== Hercynine ==

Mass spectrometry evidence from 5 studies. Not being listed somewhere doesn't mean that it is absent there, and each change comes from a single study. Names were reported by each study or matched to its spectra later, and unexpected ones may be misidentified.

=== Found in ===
  blood plasma (Mus musculus)	2 studies
  latex (Hevea brasiliensis)	1 study
  blood serum (Homo sapiens)	1 study
  blood serum (Homo sapiens with Plasmodium falciparum)	1 study

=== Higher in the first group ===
  Plasmodium falciparum malaria vs before infection, in serum of children: 1.7-fold (n=99)
  atovaquone vs DMSO, in trophozoite-stage Plasmodium falciparum 3D7 parasites in cultured human red blood cells: 1.8-fold (n=4)